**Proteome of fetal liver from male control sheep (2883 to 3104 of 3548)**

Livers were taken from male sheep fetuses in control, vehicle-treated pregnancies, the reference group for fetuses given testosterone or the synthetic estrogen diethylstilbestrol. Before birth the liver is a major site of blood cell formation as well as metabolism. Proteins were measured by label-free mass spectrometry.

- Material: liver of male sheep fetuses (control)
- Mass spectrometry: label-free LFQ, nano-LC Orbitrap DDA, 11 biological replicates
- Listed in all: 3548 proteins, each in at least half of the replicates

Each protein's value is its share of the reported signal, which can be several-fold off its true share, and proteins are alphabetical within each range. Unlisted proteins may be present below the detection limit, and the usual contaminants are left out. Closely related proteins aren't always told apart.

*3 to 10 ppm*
ATP binding cassette subfamily D member 4 (ABCD4) [F1N3B4] from Bos taurus; Abhydrolase domain containing 10 (ABHD10) [A0A287ABD1] from Sus scrofa; Phosphatidylserine lipase ABHD16A (ABHD16A) [Q1JPD2] from Bos taurus; Arf-GAP with coiled-coil, ANK repeat and PH domain-containing protein 1 (ACAP1) [A5PK26] from Bos taurus; Angiotensin-converting enzyme (ACE2) [W5PSB6] from Ovis aries; Uncharacterized protein (ACOT6) [F1S3J0] from Sus scrofa; Tartrate-resistant acid phosphatase type 5 (ACP5) [F6WFF6] from Equus caballus; Adenylate cyclase 3 (ADCY3) [A0A287BPU6] from Sus scrofa; AKT serine/threonine kinase 2 (AKT2) [F6RGP1] from Equus caballus; ALG5, dolichyl-phosphate beta-glucosyltransferase (ALG5) [F1N540] from Bos taurus; Aldehyde oxidase 1 (AOX1) [P48034] from Bos taurus; AP-2 complex subunit alpha (AP2A2) [K9J6K8] from Sus scrofa; Amyloid beta precursor protein binding family B member 1 interacting protein (APBB1IP) [Q3MHM0] from Bos taurus; Adenine phosphoribosyltransferase (APRT) [F1S6K5] from Sus scrofa; Autophagy related 7 (ATG7) [W5PTB7] from Ovis aries; Calcium-transporting ATPase (ATP2B2) [A0A286ZYZ7] from Sus scrofa; Calcium-transporting ATPase (ATP2C1) [A0A0B8RZR3] from Sus scrofa; ATP synthase lipid-binding protein (ATP5G3) [A0A286ZIA7] from Sus scrofa; ATP synthase, H+ transporting, mitochondrial Fo complex subunit s (factor B) (ATP5S) [W5QHH7] from Ovis aries; V-type proton ATPase subunit d 1 (ATP6V0D1) [P61420] from Bos taurus; V-type proton ATPase subunit C 1 (ATP6V1C1) [P21282] from Bos taurus; Integrin subunit alphaV (B0FYY6) from Camelus bactrianus; Glycoprotein-N-acetylgalactosamine 3-beta-galactosyltransferase 1 (C1GALT1) [Q0VC84] from Bos taurus.
Complement C8 alpha chain (C8A) [W5PDR5] from Ovis aries; Chromosome 9 open reading frame 64 (C9orf64) [W5PGP8] from Ovis aries; Calcium-binding and coiled-coil domain-containing protein 1 (CALCOCO1) [Q2KJ21] from Bos taurus; Caveolae associated protein 2 (CAVIN2) [W5PXP2] from Ovis aries; Coiled-coil and C2 domain containing 1A (CC2D1A) [W5PCX5] from Ovis aries; Coiled-coil domain containing 93 (CCDC93) [A4IFE0] from Bos taurus; Uncharacterized protein (CCNB1) [W5P6X3] from Ovis aries; CD163 molecule (CD163) [W5NY01] from Ovis aries; CD48 molecule (CD48) [F6ZHC3] from Equus caballus; Cell division cycle 73 (CDC73) [F1SAB0] from Sus scrofa; Cat eye syndrome chromosome region, candidate 5 isoform 2 (CECR5) [Q58D58] from Bos taurus; Complement factor D (CFD) [Q3T0A3] from Bos taurus; Uncharacterized protein (CNOT1) [F1MHU9] from Bos taurus; Canopy FGF signaling regulator 4 (CNPY4) [W5Q826] from Ovis aries; Cytochrome c oxidase assembly factor 4 homolog (COA4) [F1SUS8] from Sus scrofa; Collagen type I alpha 1 chain (COL1A1) [A0A287A1S6] from Sus scrofa; COMM domain-containing protein 1 (COMMD1) [Q2M2T5] from Bos taurus; Uncharacterized protein (CPSF2) [F6YTB2] from Equus caballus; CSTF3 protein (CSTF3) [A5PJR5] from Bos taurus; CCCTC-binding factor (CTCF) [Q08DH9] from Bos taurus; Cathepsin L (CTSV) [W8NX99] from Capra hircus; Cullin 5 (CUL5) [F1N7B5] from Bos taurus; D-2-hydroxyglutarate dehydrogenase (D2HGDH) [W5Q852] from Ovis aries.
Death associated protein 3 (DAP3) [W5P3B4] from Ovis aries; Uncharacterized protein (DCAF8) [F6T4G5] from Equus caballus; m7GpppX diphosphatase (DCPS) [Q8MJJ7] from Bos taurus; Dehydrogenase/reductase X-linked (DHRSX) [W5PDZ5] from Ovis aries; DIS3-like exonuclease 2 (DIS3L2) [E1B7R0] from Bos taurus; Discs large MAGUK scaffold protein 1 (DLG1) [W5QGN5] from Ovis aries; DnaJ subfamily B member 12-like protein (DNAJB12) [G1DG56] from Capra hircus; Deoxyribonuclease-2-alpha (DNASE2) [P56541] from Bos taurus; D-aminoacyl-tRNA deacylase (DTD1) [F1SBH1] from Sus scrofa; Deoxythymidylate kinase (DTYMK) [A0A286ZYH6] from Sus scrofa; Glutamyl-tRNA synthetase 2, mitochondrial (EARS2) [G3N260] from Bos taurus; Eukaryotic translation elongation factor 1 epsilon 1 (EEF1E1) [Q3SZ15] from Bos taurus; Eukaryotic translation initiation factor 2B subunit delta (EIF2B4) [W5QDB5] from Ovis aries; Eukaryotic translation initiation factor 2B subunit epsilon (EIF2B5) [E1BPB3] from Bos taurus; Mammalian ependymin-related protein 1 (EPDR1) [A6QLI0] from Bos taurus; Ectopic P-granules autophagy protein 5 homolog (EPG5) [I3LSJ7] from Sus scrofa; Epsin 1 (EPN1) [A0A286ZY48] from Sus scrofa; Epidermal growth factor receptor pathway substrate 15 like 1 (EPS15L1) [W5QCM5] from Ovis aries; Glutamate-rich protein 5 (ERICH5) [Q08DY0] from Bos taurus; Coagulation factor XII (F12) [W5P4C6] from Ovis aries; Uncharacterized protein (F1S0E9) from Sus scrofa; Uncharacterized protein (F1S390) from Sus scrofa; Uncharacterized protein (F6V9B1) from Equus caballus.
FAS-associated death domain protein (FADD) [W5QAT3] from Ovis aries; Adhesion kinase isoform b (FAK) [A0A0B5CWE1] from Capra hircus; Family with sequence similarity 114 member A2 (FAM114A2) [F6TP08] from Equus caballus; Family with sequence similarity 98 member B (FAM98B) [F1MH61] from Bos taurus; Factor H (fH) [D6PZY4] from Ovis aries; Fragile X mental retardation 1 (FMR1) [F1MXQ7] from Bos taurus; Rab GDP dissociation inhibitor (GDI2) [F6Z4J4] from Equus caballus; GIT ArfGAP 1 (GIT1) [F6YK68] from Equus caballus; Galactosidase alpha (GLA) [W5NU86] from Ovis aries; GM2 ganglioside activator (GM2A) [W5PF33] from Ovis aries; Uncharacterized protein (GOLGA2) [E1BLT0] from Bos taurus; Glycerol-3-phosphate dehydrogenase (GPD1L) [A6QQR7] from Bos taurus; Glutathione S-transferase alpha 4 (GSTA4) [F1S7C8] from Sus scrofa; General transcription factor IIIC subunit 1 (GTF3C1) [W5NPJ2] from Ovis aries; Hexose-6-phosphate dehydrogenase/glucose 1-dehydrogenase (H6PD) [Q0P587] from Bos taurus; HEAT repeat containing 6 (HEATR6) [W5P096] from Ovis aries; Hexokinase 1 (HK1) [Q5W5U3] from Bos taurus; Hexokinase 3 (HK3) [W5NZ74] from Ovis aries; 3-hydroxy-3-methylglutaryl coenzyme A synthase (HMGCS1) [F6SD16] from Equus caballus; Hippocalcin-like protein 1 (HPCAL1) [Q06AT0] from Ovis aries; Uncharacterized protein (HSBP1) [A0A287BMT8] from Sus scrofa; 3 beta-hydroxy-delta 5-C27-steroid oxidoreductase (HSD3B7) [Q3MHF2] from Bos taurus; Uncharacterized protein (HSPA4) [E1BBY7] from Bos taurus.
IFI30, lysosomal thiol reductase (IFI30) [F1ASZ5] from Ovis aries; Uncharacterized protein (IGBP1) [W5Q0H0] from Ovis aries; Insulin-like growth factor 2 (IGF2) [P10764] from Ovis aries; Inosine-5-monophosphate dehydrogenase (IMPDH1) [F6UXH0] from Equus caballus; Importin 4 (IPO4) [W5QD14] from Ovis aries; Importin 9 (IPO9) [G5E567] from Bos taurus; Interferon regulatory factor 2 binding protein 2 (IRF2BP2) [G3MXD0] from Bos taurus; Integrin alpha-5 (ITGA5) [Q27977] from Bos taurus; Inter-alpha-trypsin inhibitor heavy chain 1 (ITIH1) [W5NTW3] from Ovis aries; Inter-alpha-trypsin inhibitor heavy chain H2 (ITIH2) [A5D7R6] from Bos taurus; Importin subunit alpha (KPNA3) [C6K7I1] from Sus scrofa; Kynurenine aminotransferase 1 (KYAT1) [W5PHB0] from Ovis aries; Trans-L-3-hydroxyproline dehydratase (L3HYPDH) [Q3SX04] from Bos taurus; LIM domain 7 (LMO7) [W5Q2P7] from Ovis aries; Purine nucleoside phosphorylase (LOC100072592) [F6XLG0] from Equus caballus; Apoptosis-associated speck-like protein containing a CARD (LOC101105208) [A0A0A7MD22] from Capra hircus; Uncharacterized protein (LOC101107809) [W5PIS3] from Ovis aries; Uncharacterized protein (LOC101119384) [W5QA07] from Ovis aries; Uncharacterized protein (LOC101119588) [W5Q7E4] from Ovis aries; Uncharacterized protein (LOC101119611) [W5NX08] from Ovis aries; Protein HP-20 homolog (LOC101119895) [Q2KIT0] from Bos taurus; Inhibitor of carbonic anhydrase (LOC525947) [E1BI82] from Bos taurus; Latexin (LXN) [Q0VCI7] from Bos taurus.
MAGE family member D1 (MAGED1) [W5PHQ9] from Ovis aries; Alpha-mannosidase (MAN2A1) [A0A287BIY1] from Sus scrofa; Mannosidase alpha class 2C member 1 (MAN2C1) [W5NWN2] from Ovis aries; Microtubule-associated protein 1 light chain 3 beta (MAP1LC3B) [O41515] from Bos taurus; Membrane bound O-acyltransferase domain containing 7 (MBOAT7) [F1RNH0] from Sus scrofa; Malonyl-CoA-acyl carrier protein transacylase (MCAT) [W5QCU5] from Ovis aries; Methylcrotonoyl-CoA carboxylase 1 (MCCC1) [E1BGC1] from Bos taurus; DNA helicase (MCM2) [F7DDB3] from Equus caballus; Mediator of DNA damage checkpoint 1 (MDC1) [W5PQ65] from Ovis aries; Malic enzyme (ME2) [A0A287AXT4] from Sus scrofa; MOB family member 4, phocein (MOB4) [F2Z5T8] from Sus scrofa; Mannosyl-oligosaccharide glucosidase (MOGS) [F6ULE3] from Equus caballus; Mitochondrial ribosomal protein S27 (MRPS27) [W5P4Z8] from Ovis aries; Mitochondrial ribosomal protein S6 (MRPS6) [W5PT31] from Ovis aries; mRNA turnover protein 4 homolog (MRTO4) [A4FV84] from Bos taurus; Metadherin (MTDH) [Q24JZ4] from Bos taurus; Methylenetetrahydrofolate reductase (MTHFR) [F1RF82] from Sus scrofa; Unconventional myosin-Id (MYO1D) [Q17R14] from Bos taurus; N-alpha-acetyltransferase 50 (NAA50) [Q0IIJ0] from Bos taurus; N-acetyl-alpha-glucosaminidase (NAGLU) [A6QM01] from Bos taurus; Neuroblastoma amplified sequence (NBAS) [W5Q4B4] from Ovis aries; Neutrophil cytosolic factor 1 (NCF1) [W5PN18] from Ovis aries; Neutrophil cytosolic factor 2 (NCF2) [W5NUE1] from Ovis aries.
NADH-ubiquinone oxidoreductase chain 5 (ND5) [A0A077EVS0] from Sus scrofa; Ninjurin 1 (NINJ1) [Q2TA30] from Bos taurus; NPL4 homolog, ubiquitin recognition factor (NPLOC4) [F6SFE1] from Equus caballus; Nardilysin convertase (NRDC) [W5P4B3] from Ovis aries; Nucleoporin 210 (NUP210) [A0A287ALQ1] from Sus scrofa; Uncharacterized protein (NUP62) [F6Z9U7] from Equus caballus; 2'-5' oligoadenylate synthase (OAS1X) [Q865A2] from Bos taurus; UDP-N-acetylglucosamine--peptide N-acetylglucosaminyltransferase 110 kDa subunit (OGT) [Q27HV0] from Sus scrofa; 3-oxoacyl-[acyl-carrier-protein] synthase, mitochondrial (OXSM) [Q0VCA7] from Bos taurus; Parvin beta (PARVB) [W5QD96] from Ovis aries; PDZ and LIM domain protein 7 (PDLIM7) [Q3SX40] from Bos taurus; Uncharacterized protein (PGFS) [Q9GKI1] from Ovis aries; Uncharacterized protein (PGM5) [F1SJE6] from Sus scrofa; Phosphatidylinositol 5-phosphate 4-kinase type-2 alpha (PIP4K2A) [O13010] from Sus scrofa; Peptidase M20 domain containing 1 (PM20D1) [W5P3H4] from Ovis aries; Phosphomannomutase 2 (PMM2) [Q3SZJ9] from Bos taurus; Protein O-fucosyltransferase 2 (POFUT2) [Q7YRR5] from Bos taurus; DNA polymerase (POLA1) [W5Q828] from Ovis aries; Serine/threonine-protein phosphatase 2A 56 kDa regulatory subunit (PPP2R5C) [F7D9E5] from Equus caballus; Polyglutamine-binding protein 1 (PQBP1) [Q2HJC9] from Bos taurus; Pre-mRNA processing factor 40 homolog A (PRPF40A) [G3MZC7] from Bos taurus; Uncharacterized protein (PRRC2A) [E1BAF6] from Bos taurus; Polypyrimidine tract binding protein 3 (PTBP3) [F6WZM6] from Equus caballus.
Small ribosomal subunit protein mS39 (PTCD3) [Q2KI62] from Bos taurus; Tyrosine-protein phosphatase non-receptor type (PTPN1) [A6QQN2] from Bos taurus; Tyrosine-protein phosphatase non-receptor type (PTPN2) [W5NV36] from Ovis aries; tRNA pseudouridine synthase (PUS1) [F7E3A6] from Equus caballus; Peroxisomal membrane protein 2 (PXMP2) [Q2KIY1] from Bos taurus; Rab-like protein 6 (RABL6) [Q08DA0] from Bos taurus; Ras-related C3 botulinum toxin substrate 2 (RAC2) [Q9TU25] from Bos taurus; UV excision repair protein RAD23 homolog A (RAD23A) [A3KMV2] from Bos taurus; RNA binding motif protein 45 (RBM45) [Q3MHF0] from Bos taurus; Regulator of chromosome condensation 1 (RCC1) [W5NY79] from Ovis aries; Uncharacterized protein (RCN2) [F1SJ93] from Sus scrofa; Uncharacterized protein (RDH11) [W5QJ56] from Ovis aries; Retinol dehydrogenase 16 (all-trans) (RDH16) [W5PDX3] from Ovis aries; Riboflavin kinase (RFK) [W5PSF9] from Ovis aries; Ras related GTP binding C (RRAGC) [F1SV26] from Sus scrofa; Ribosome binding protein 1 (RRBP1) [F7D6P8] from Equus caballus; Reticulon-3 (RTN3) [Q08D83] from Bos taurus; Histone deacetylase complex subunit SAP18 (SAP18) [Q3T022] from Bos taurus; Uncharacterized protein (SCARB2) [W5Q5W2] from Ovis aries; Saccharopine dehydrogenase-like oxidoreductase (SCCPDH) [F1MX05] from Bos taurus; Sec1 family domain containing 2 (SCFD2) [A0JN38] from Bos taurus; SCY1 like pseudokinase 2 (SCYL2) [A0A0B8RZ66] from Sus scrofa; SERPIND1 protein (SERPIND1) [A6QPP2] from Bos taurus.
Sideroflexin (SFXN2) [W5NUR6] from Ovis aries; SH2 domain containing 4A (SH2D4A) [E1BBL1] from Bos taurus; Solute carrier family 27 member 6 (SLC27A6) [W5Q6G3] from Ovis aries; Sorting nexin 12 (SNX12) [A0A286ZKH8] from Sus scrofa; SPHK1 interactor, AKAP domain containing (SPHKAP) [A0A287AIS8] from Sus scrofa; Signal transducer and activator of transcription 5B (STAT5B) [Q9TUZ0] from Sus scrofa; Sad1 and UNC84 domain containing 2 (SUN2) [F6TPB5] from Equus caballus; Sushi domain containing 2 (SUSD2) [I3LDP5] from Sus scrofa; Transcription elongation factor A protein 1-like protein (TCEA1) [A0A287A2F9] from Sus scrofa; Tubulointerstitial nephritis antigen like 1 (TINAGL1) [E1B9H1] from Bos taurus; Triokinase/FMN cyclase (TKFC) [Q58DK4] from Bos taurus; Transmembrane protein 214 (TMEM214) [A4FV45] from Bos taurus; Sigma intracellular receptor 2 (TMEM97) [Q3MHW7] from Bos taurus; Trimethyllysine hydroxylase, epsilon (TMLHE) [W5P0Q7] from Ovis aries; Tenascin C (TNC) [W5P7G4] from Ovis aries; Trinucleotide repeat containing 6B (TNRC6B) [W5Q712] from Ovis aries; TP53RK binding protein (TPRKB) [W5PQT2] from Ovis aries; TNF receptor associated factor 2 (TRAF2) [W5NTU3] from Ovis aries; Uncharacterized protein (TRAP1) [F1RK45] from Sus scrofa; ORF1a polyprotein (U5L2X6) from Porcine reproductive and respiratory syndrome virus; UBA domain containing 1 (UBAC1) [Q0VBZ2] from Bos taurus; Ubiquitin-conjugating enzyme E2 G2 (UBE2G2) [Q17QG5] from Bos taurus; Ubiquitin-conjugating enzyme E2 S (UBE2S) [Q1RML1] from Bos taurus.
UDP-glucuronosyltransferase (UGT1A3) [F1CGV8] from Ovis aries; Ubiquitin specific peptidase 39 (USP39) [F6WVK2] from Equus caballus; Vac14, PIKFYVE complex component (VAC14) [W5P3A2] from Ovis aries; VPS18 protein (VPS18) [A6QR33] from Bos taurus; Vacuolar protein sorting 25 homolog (VPS25) [A0A287AAM6] from Sus scrofa; von Willebrand factor A domain containing 8 (VWA8) [W5PB87] from Ovis aries; Uncharacterized protein (W5NT24) from Ovis aries; Uncharacterized protein (W5NTY2) from Ovis aries; Uncharacterized protein (W5PAT6) from Ovis aries; Actin-binding protein WASF2 (WASF2) [A2VDK6] from Bos taurus; Methylosome protein WDR77 (WDR77) [Q5E9I7] from Bos taurus; Whirlin (WHRN) [E1B914] from Bos taurus; Exportin 4 (XPO4) [F1RVA6] from Sus scrofa; Synaptobrevin homolog YKT6 (YKT6) [Q3T000] from Bos taurus; Zinc metallopeptidase STE24 (ZMPSTE24) [F6WEU3] from Equus caballus.